# At1g42480 – TLR4 regulator/MIR-interacting MSAP protein, Arabidopsis thaliana

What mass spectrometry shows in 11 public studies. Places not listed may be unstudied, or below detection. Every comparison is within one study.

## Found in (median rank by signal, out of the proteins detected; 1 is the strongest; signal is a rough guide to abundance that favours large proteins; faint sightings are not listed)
- leaf epidermis (Arabidopsis thaliana with Fusarium graminearum)	rank 1600 of 3600 (1 study)
- mature pollen	rank 1700 of 3700 (1 study)
- seedling	rank 2200 of 6100 (4 studies, 1200 to 3400)
- whole plant	rank 4200 of 8500 (2 studies, 3000 to 5500)
- seed	rank 4500 of 7800 (1 study)

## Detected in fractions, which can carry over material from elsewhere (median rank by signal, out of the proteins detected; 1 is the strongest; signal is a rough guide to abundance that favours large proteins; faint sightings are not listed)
- cell suspension culture, soluble fraction	rank 1400 of 6000 (1 study)

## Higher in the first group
- Arabidopsis thaliana plants; nitrogen starvation vs control with nitrogen, in atg5 knockout: 1.6× (n=4)
- Arabidopsis thaliana plants; nitrogen starvation vs control with nitrogen, in atg7 knockout: 1.6× (n=4)
- Arabidopsis thaliana plants; nitrogen starvation vs control with nitrogen, in atg8 nine-gene mutant: 1.5× (n=4)

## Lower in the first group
- seeds of Arabidopsis thaliana accession Cvi-0; imbibed (48 h) vs after-ripened seeds, monosomal fraction: 3.4× (n=3)
- whole seedlings of Arabidopsis thaliana Col-0 grown 3 days in the dark; 72 h white light vs 0 h (etiolated): 2.5× (n=3)
- Arabidopsis thaliana Col-0 plants; carbon starvation vs control with carbon: 1.6× (n=4)
- Arabidopsis thaliana plants; carbon starvation vs control with carbon, in atg5 knockout: 1.7× (n=4)